## Putative ferritin, Dps family protein (dps5) in Nitrososphaera viennensis

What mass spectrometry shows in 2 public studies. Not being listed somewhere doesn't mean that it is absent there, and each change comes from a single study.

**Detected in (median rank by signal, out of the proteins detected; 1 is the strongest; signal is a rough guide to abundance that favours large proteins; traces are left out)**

- cultured cells: #290 of 1100 (2 studies, 200 to 380)

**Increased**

- 0.1 mM vs 2 mM inorganic carbon, with catalase [Nitrososphaera viennensis strain EN76 cultures]: 2.9× (n=9)
- 0 mM vs 0.25 mM inorganic carbon, with pyruvate [Nitrososphaera viennensis strain EN76 cultures]: 4.8× (n=5)
- 0.1 mM vs 0.25 mM inorganic carbon, with pyruvate [Nitrososphaera viennensis strain EN76 cultures]: 2.2× (n=5)